## Polar metabolites in caecal contents of germ-free mouse (Mus musculus) [1-115 of 230]

Caecal contents were taken from unstressed adult male germ-free C57BL/6J mice, raised in sterile isolators without any gut microbes, and profiled by untargeted LC-MS. The mice were controls in a study of acute restraint stress and were transported to the cull room in a fresh cage. This fraction covers early-eluting polar compounds such as amino acids, nucleobases and small amines.

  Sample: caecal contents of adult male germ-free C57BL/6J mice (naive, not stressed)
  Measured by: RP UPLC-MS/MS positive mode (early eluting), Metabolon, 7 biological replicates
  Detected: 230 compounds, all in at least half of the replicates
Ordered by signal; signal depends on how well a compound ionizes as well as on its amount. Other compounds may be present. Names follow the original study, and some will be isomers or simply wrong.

1. Proline
2. Arginine
3. Choline
4. Phenylalanine
5. Isoleucine
6. Threonine
7. Lysine
8. Glutamine
9. Leucine
10. Glutamic acid
11. Asparagine
12. N,N,N-Trimethyl-alanylproline betaine
13. Tryptophan
14. Creatine
15. Alanine
16. Methionine
17. 4-Guanidinobutanoic acid
18. Serine
19. Tyrosine
20. Betaine
21. Fructosyllysine
22. Aspartic acid
23. Phosphate
24. gamma-Glutamyl-epsilon-lysine
25. Glycine
26. Carboxyethyl-GABA
27. Methionine sulfoxide
28. Urea
29. Creatinine
30. 2-Oxoarginine (tentative)
31. Nicotinamide
32. Cytidine
33. Riboflavin
34. N6-Carboxymethyllysine
35. N6,N6,N6-Trimethyllysine
36. 2'-Deoxycytidine
37. Prolylglycine
38. Urocanic acid
39. Hercynine (tentative)
40. N1-Methyl-4-pyridone-3-carboxamide
41. N6-Carboxyethyllysine
42. ADMA or SDMA
43. Hypoxanthine
44. Nicotinic acid
45. Citrulline
46. 1-Methylguanosine
47. gamma-Glutamylglycine
48. Pro-Hyp-Pro
49. 7-Methylguanine
50. Cystine
51. N-Acetylarginine
52. Carnitine
53. CAR 2:0
54. N-Acetylhistidine
55. Glycerophosphocholine
56. Inosine
57. trans-4-Hydroxyproline
58. Ornithine
59. N-Acetylmethionine sulfoxide
60. gamma-Glutamylglutamine
61. N2,N2-Dimethylguanosine
62. gamma-Glutamylvaline
63. Xanthine
64. Cysteine
65. Glycylvaline
66. 1-Methyl-5-imidazoleacetic acid
67. 5-Methyl-2'-deoxycytidine
68. gamma-Glutamyllysine
69. N-Methyl-GABA
70. Argininic acid (tentative)
71. 2-Piperidinone
72. Trigonelline
73. Pantothenic acid
74. N6-Formyllysine
75. Methylphosphate
76. Imidazoleacetic acid
77. N-Acetylproline
78. gamma-Glutamylthreonine
79. Taurine
80. Glutamic acid gamma-methyl ester
81. beta-Alanine
82. 5'-Methylthioadenosine
83. N1-Methyl-2-pyridone-5-carboxamide
84. Guanine
85. 2'-O-Methylcytidine
86. N,N,N-Trimethyl-5-aminovaleric acid
87. 1-Methylnicotinamide
88. Nicotinamide N-oxide
89. gamma-Glutamylhistidine
90. N-Acetylneuraminic acid
91. 1-Methylinosine
92. Acetylcholine
93. Glycerophosphoethanolamine
94. Anserine
95. gamma-Glutamylserine
96. Glycylleucine
97. Deoxycarnitine
98. gamma-Glutamylphenylalanine
99. 5-Aminovaleric acid
100. Pyridoxal
101. Glycylisoleucine
102. N-Acetylserine
103. Nicotianamine
104. Cytosine
105. Spermidine
106. CAR 5:0
107. Hydroxymethylpyrimidine
108. gamma-Glutamyltyrosine
109. Pyridoxine
110. gamma-Glutamylmethionine
111. N,N-Dimethyl-5-aminovaleric acid
112. gamma-Glutamylalanine
113. Chlormequat
114. Cysteinylglycine
115. Diacetylchitobiose

Proline, arginine and choline rank highest, and compounds from host and diet dominate. Products of bacterial metabolism, such as imidazolepropionic acid and 5-aminovaleric acid, sit low in the ranking, consistent with the absence of microbes.